## Cfhr2 Complement factor H-related 2, Rattus norvegicus

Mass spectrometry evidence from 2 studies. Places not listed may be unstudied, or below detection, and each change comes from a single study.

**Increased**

- lung tissue of rats | 3 h after oleic acid vs before treatment | 5.9× (n=3)
- lung tissue of rats | 6 h after oleic acid vs before treatment | 5.8× (n=3)
- lung tissue of rats | 24 h after oleic acid vs before treatment | 1.9× (n=3)

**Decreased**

- liver of adult female Wistar rats | pregnancy (day 18 of gestation) vs non-pregnant | 1.6× (n=7)